HexCer 18:1;O2/20:0;O

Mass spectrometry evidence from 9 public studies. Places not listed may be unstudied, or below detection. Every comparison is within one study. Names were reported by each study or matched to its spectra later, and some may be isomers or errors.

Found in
cerebrum (Mus musculus); 2 studies
blood plasma (Homo sapiens); 1 study
superior frontal white matter (Homo sapiens); 1 study
superior parietal white matter (Homo sapiens); 1 study
hippocampus (Homo sapiens); 1 study
brain (Mesocricetus auratus); 1 study
brain (Mus musculus); 1 study
brown adipose tissue (Mus musculus); 1 study
eye (Mus musculus); 1 study
feces (Mus musculus); 1 study
inguinal adipose tissue (Mus musculus); 1 study
perigonadal adipose tissue (Mus musculus); 1 study
spinal cord (Mus musculus); 1 study

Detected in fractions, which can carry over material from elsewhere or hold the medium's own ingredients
skeletal muscle, mitochondria (Mus musculus); 1 study

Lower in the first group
sulfatide deficiency vs control [cerebrum of adult CST fl/fl mice]: 1.5-fold (n=6)
FTD with GRN mutation vs controls [postmortem superior frontal white matter of human brain]: 2.6-fold (n=6)